## VIT_11s0103g00550 Subtilisin-like protease SBT2.5, Vitis vinifera

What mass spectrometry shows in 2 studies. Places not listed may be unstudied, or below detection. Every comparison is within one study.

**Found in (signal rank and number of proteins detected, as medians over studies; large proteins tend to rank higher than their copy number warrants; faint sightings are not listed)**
• leaf petiole (Vitis vinifera with Grapevine red blotch virus)  #1100 of 4000 (1 study)
• leaf petiole  #1200 of 3900 (1 study)
• berry mesocarp  #860 of 1400 (1 study)

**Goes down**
• veraison vs pre-veraison, in berry mesocarp of Niagara Rosada grapevine: quantified only in Pre-veraison (n=3)
• post-veraison vs pre-veraison, in berry mesocarp of Niagara Rosada grapevine: quantified only in Pre-veraison (n=3)